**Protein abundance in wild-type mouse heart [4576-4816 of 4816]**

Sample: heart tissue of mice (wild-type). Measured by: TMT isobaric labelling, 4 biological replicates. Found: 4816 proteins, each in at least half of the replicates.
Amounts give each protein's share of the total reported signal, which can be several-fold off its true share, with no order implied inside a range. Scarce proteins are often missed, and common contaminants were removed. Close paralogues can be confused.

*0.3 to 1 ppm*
symbol,protein_name
1700025G04Rik,Uncharacterized protein C1orf21 homolog
Abhd4,(Lyso)-N-acylphosphatidylethanolamine lipase
Acaca,Acetyl-CoA carboxylase 1
Acsl3,Fatty acid CoA ligase Acsl3
Adam17,Disintegrin and metalloproteinase domain-containing protein 17
Adamtsl4,ADAMTS-like protein 4
Adap2,Arf-GAP with dual PH domain-containing protein 2
Adgrl4,Adhesion G protein-coupled receptor L4
Aebp1,Adipocyte enhancer-binding protein 1
Afap1l1,Actin filament-associated protein 1-like 1
Agfg2,Arf-GAP domain and FG repeat-containing protein 2
Ago3/Ago4,Protein argonaute-3
Agpat1,1-acyl-sn-glycerol-3-phosphate acyltransferase alpha
Akap10,"A-kinase anchor protein 10, mitochondrial"
Akap13,A-kinase anchor protein 13
Alpk2,Alpha-protein kinase 2
Apbb1,Amyloid beta precursor protein binding family B member 1
Araf,Serine/threonine-protein kinase A-Raf
Arfrp1,ADP-ribosylation factor-related protein 1
Arhgap35,Rho GTPase-activating protein 35
Arhgef17,Rho guanine nucleotide exchange factor 17
Arsa,Arylsulfatase A
Asb10,Ankyrin repeat and SOCS box protein 10
Atp9b,Probable phospholipid-transporting ATPase IIB
Bop1,Ribosome biogenesis protein BOP1
Brap,BRCA1-associated protein
Brwd1/Phip,Bromodomain and WD repeat-containing protein 1
Bud23,18S rRNA (guanine-N(7))-methyltransferase
Cadm1,Cell adhesion molecule 1
Camp,Cathelicidin antimicrobial peptide
Caskin1,Caskin-1
Ccdc134,Coiled-coil domain-containing protein 134
Cdc123,Translation initiation factor eIF2 assembly protein
Cdk2/Cdk3,Cyclin-dependent kinase 2
Cdk6,Cyclin-dependent kinase 6
Chac2,Putative glutathione-specific gamma-glutamylcyclotransferase 2
Chn1,N-chimaerin
Clasp2,CLIP-associating protein 2
Clip2,CAP-Gly domain-containing linker protein 2
Csf1r,Macrophage colony-stimulating factor 1 receptor
Ctnna2,Catenin alpha-2
Cyria,CYFIP-related Rac1 interactor A
Ddx27,Probable ATP-dependent RNA helicase DDX27
Ddx41,Probable ATP-dependent RNA helicase DDX41
Ddx50,ATP-dependent RNA helicase DDX50
Dhps,Deoxyhypusine synthase
Diras2,GTP-binding protein Di-Ras2
Dnajc6,Auxilin
Dtx3l,E3 ubiquitin-protein ligase DTX3L
Ehbp1,EH domain-binding protein 1
Eif1a,Eukaryotic translation initiation factor 1A
Eif1ad,Probable RNA-binding protein EIF1AD
Eif4g3,Eukaryotic translation initiation factor 4 gamma 3
Eml3,Echinoderm microtubule-associated protein-like 3
Erc2,ERC protein 2
Fhip2b/Fhip2a,FHF complex subunit HOOK-interacting protein 2B
Gbp3,Guanylate-binding protein 3
Gbp5,Guanylate-binding protein 5
Gm2a,Ganglioside GM2 activator
Golim4,Golgi integral membrane protein 4
Gorasp1,Golgi reassembly-stacking protein 1
Gp5,Platelet glycoprotein V
Gpn1,GPN-loop GTPase 1
Grk5,G protein-coupled receptor kinase 5
Grpel2,"GrpE protein homolog 2, mitochondrial"
Gtf2b,Transcription initiation factor IIB
Gtf3c4,General transcription factor 3C polypeptide 4
Gtpbp10,GTP-binding protein 10
Gucy1a2,Guanylate cyclase soluble subunit alpha-2
H2-Aa,"H-2 class II histocompatibility antigen, A-U alpha chain"
Hddc2,5'-deoxynucleotidase HDDC2
Heatr5a,HEAT repeat-containing protein 5A
Hip1r,Huntingtin-interacting protein 1-related protein
Hook1,Protein Hook homolog 1
Htra1,Serine protease HTRA1
Htt,Huntingtin
Icam5,Intercellular adhesion molecule 5
Ifi204,Interferon-activable protein 204
Ighv1-72,Ig heavy chain V region AC38 15.3
Ighv10-1,Immunoglobulin heavy variable 10-1
Ighv3-6,Ig heavy chain V region 3-6
Igkv4-55,Ig kappa chain V-VI region NQ2-6.1
Ikbkb,Inhibitor of nuclear factor kappa-B kinase subunit beta
Inpp4a,"Type I inositol 3,4-bisphosphate 4-phosphatase"
Irgq,Immunity-related GTPase family Q protein
Itm2c,Integral membrane protein 2C
Jph1,Junctophilin-1
Kbtbd11,Kelch repeat and BTB domain-containing protein 11
Klhl30,Kelch-like protein 30
Las1l,Ribosomal biogenesis protein LAS1L
Lgi3,Leucine-rich repeat LGI family member 3
Llgl1,Lethal(2) giant larvae protein homolog 1
Lsm5,U6 snRNA-associated Sm-like protein LSm5
Maged2,Melanoma-associated antigen D1
Mak16,Protein MAK16 homolog
Map2k6,Dual specificity mitogen-activated protein kinase kinase 6
Map3k7,Mitogen-activated protein kinase kinase kinase 7
Mapda,N6-Methyl-AMP deaminase
Mcl1,Induced myeloid leukemia cell differentiation protein Mcl-1 homolog
Mea1,Male-enhanced antigen 1
Meak7,MTOR-associated protein MEAK7
Med21,Mediator of RNA polymerase II transcription subunit 21
Mettl16,RNA N(6)-adenosine-methyltransferase METTL16
Mettl26,Methyltransferase-like 26
Mettl3,N(6)-adenosine-methyltransferase catalytic subunit METTL3
Miga2,Mitoguardin 2
Mmrn1,Multimerin-1
Mon1a,Vacuolar fusion protein MON1 homolog A
Mphosph10,U3 small nucleolar ribonucleoprotein protein MPP10
Msto1,Protein misato homolog 1
Mtr,Methionine synthase
Nat10,RNA cytidine acetyltransferase
Nckipsd,NCK-interacting protein with SH3 domain
Necab2,N-terminal EF-hand calcium-binding protein 2
Nelfb,Negative elongation factor B
Nelfcd,Negative elongation factor D
Neurl2,Neuralized-like protein 2
Nfkb2,Nuclear factor NF-kappa-B p100 subunit
Nifk,MKI67 FHA domain-interacting nucleolar phosphoprotein
Nmt2,Glycylpeptide N-tetradecanoyltransferase 2
Nob1,RNA-binding protein NOB1
Nop14,Nucleolar protein 14
Nova2/Nova1,RNA-binding protein Nova-2
Npl,N-acetylneuraminate lyase
Nsun6,tRNA (cytosine(72)-C(5))-methyltransferase NSUN6
Ogfod1,Prolyl 3-hydroxylase OGFOD1
Osbpl11,Oxysterol-binding protein-related protein 11
P2rx4,P2X purinoceptor 4
P3h1,Prolyl 3-hydroxylase 1
Pacs2,Phosphofurin acidic cluster sorting protein 2
Parp12,Protein mono-ADP-ribosyltransferase PARP12
Pawr,PRKC apoptosis WT1 regulator protein
Pcsk6,Proprotein convertase subtilisin/kexin type 6
Pde4b,Phosphodiesterase
Pdlim2,PDZ and LIM domain protein 2
Pggt1b,Geranylgeranyl transferase type-1 subunit beta
Pitpnm1,Membrane-associated phosphatidylinositol transfer protein 1
Plaat3,Phospholipase A and acyltransferase 3
Psmf1,Proteasome inhibitor PI31 subunit
Psph,Phosphoserine phosphatase
Pum3,Pumilio homolog 3
Q3TQI7,Splicing factor C9orf78 homolog
Q9CRC3,UPF0235 protein C15orf40 homolog
Qtrt2,Queuine tRNA-ribosyltransferase accessory subunit 2
R3hcc1,R3H and coiled-coil domain-containing protein 1
Rab23,Ras-related protein Rab-23
Rabif,Guanine nucleotide exchange factor MSS4
Rabl6,Rab-like protein 6
Ralgapa2,Ral GTPase-activating protein subunit alpha-2
Rel,Proto-oncogene c-Rel
Rflnb,Refilin-B
Rgs7,Regulator of G-protein signaling 7
Rhoq,Rho-related GTP-binding protein RhoQ
Rit1,GTP-binding protein Rit1
Rsc1a1,Regulatory solute carrier protein family 1 member 1
Saal1,Protein SAAL1
Scn7a,Sodium channel protein type 7 subunit alpha
Scyl2,SCY1-like protein 2
Sec14l2,SEC14-like protein 2
Sh2b1,SH2B adapter protein 1
Sh3bp1,SH3 domain-binding protein 1
Sike1,Suppressor of IKBKE 1
Sipa1,Signal-induced proliferation-associated protein 1
Skt,Sickle tail protein
Slfn5,Schlafen family member 5
Slit3,Slit homolog 3 protein
Smarcb1,SWI/SNF-related matrix-associated actin-dependent regulator of chromatin subfamily B member 1
Son,Protein SON
Stk4,Serine/threonine-protein kinase 4
Sts,Steryl-sulfatase
Sv2a,Synaptic vesicle glycoprotein 2A
Sv2b/Sv2c,Synaptic vesicle glycoprotein 2B
Syn3,Synapsin-3
Tcp11l1,T-complex protein 11-like protein 1
Terf2ip,Telomeric repeat-binding factor 2-interacting protein 1
Thg1l,Probable tRNA(His) guanylyltransferase
Thoc6,THO complex subunit 6 homolog
Tmem230,Transmembrane protein 230
Tnc,Tenascin
Top3b,DNA topoisomerase 3-beta-1
Trappc2,Trafficking protein particle complex subunit 2
Trim21,E3 ubiquitin-protein ligase TRIM21
Ttc33,Tetratricopeptide repeat protein 33
Tubgcp2,Gamma-tubulin complex component 2
Txndc15,Thioredoxin domain-containing protein 15
U2surp,U2 snRNP-associated SURP motif-containing protein
Ube2l6/Uvrag,Ubiquitin/ISG15-conjugating enzyme E2 L6
Ubr5,E3 ubiquitin-protein ligase UBR5
Ubxn7,UBX domain-containing protein 7
Usp19,Ubiquitin carboxyl-terminal hydrolase 19
Washc3,WASH complex subunit 3
Wdr55,WD repeat-containing protein 55
Wipf3,WAS/WASL-interacting protein family member 3
Xrcc4,DNA repair protein XRCC4
Zfand6,AN1-type zinc finger protein 6
Zgpat,Zinc finger CCCH-type with G patch domain-containing protein
Znfx1,NFX1-type zinc finger-containing protein 1

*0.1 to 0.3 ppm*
symbol,description
Akap8l,A-kinase anchor protein 8-like
Cnksr1,Connector enhancer of kinase suppressor of Ras 1
Dclk1,Serine/threonine-protein kinase DCLK1
Dnaaf5,Dynein axonemal assembly factor 5
Eral1,"GTPase Era, mitochondrial"
Exosc3,Exosome complex component RRP40
Fam151b,Protein FAM151B
Gtf2e2,General transcription factor IIE subunit 2
Itpr1,"Inositol 1,4,5-trisphosphate-gated calcium channel ITPR1"
Meaf6,Chromatin modification-related protein MEAF6
Mtrf1l,"Peptide chain release factor 1-like, mitochondrial"
Osbpl3,Oxysterol-binding protein-related protein 3
Pdss1,All trans-polyprenyl-diphosphate synthase PDSS1
Plxnd1,Plexin-D1
Ppp1r9a,Neurabin-1
Pros1,Vitamin K-dependent protein S
Pusl1,tRNA pseudouridine synthase-like 1
Rab3d,Ras-related protein Rab-3D
Rbm19,Probable RNA-binding protein 19
Rbm26,RNA-binding protein 26
Riox1,Ribosomal oxygenase 1
Rnf20,E3 ubiquitin-protein ligase BRE1A
Rpa2,Replication protein A 32 kDa subunit
Rsf1,Remodeling and spacing factor 1
Sbno1,Protein strawberry notch homolog 1
Smcr8,Guanine nucleotide exchange protein SMCR8
Smug1,Single-strand selective monofunctional uracil DNA glycosylase
Tfcp2,Alpha-globin transcription factor CP2
Tmcc1,Transmembrane and coiled-coil domains protein 1
Tns3,Tensin-3
Ube2q1,Ubiquitin-conjugating enzyme E2 Q1
Ubxn2b,UBX domain-containing protein 2B
Vcpip1,Deubiquitinating protein VCPIP1

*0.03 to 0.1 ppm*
gene,protein
Ap3b2,AP-3 complex subunit beta-2
Atp2c1,Calcium-transporting ATPase type 2C member 1
Ghdc,GH3 domain-containing protein
Gtpbp8,GTP-binding protein 8
Pdss2,All trans-polyprenyl-diphosphate synthase PDSS2
Pole3,DNA polymerase epsilon subunit 3
Smarcd2/Smarcd3/Smarcd1,SWI/SNF-related matrix-associated actin-dependent regulator of chromatin subfamily D member 2
Ssc5d,Soluble scavenger receptor cysteine-rich domain-containing protein SSC5D
Stat5a,Signal transducer and activator of transcription 5A
Tcirg1,V-type proton ATPase subunit a

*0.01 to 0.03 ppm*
gene_name,protein_name
Ripor1,Rho family-interacting cell polarization regulator 1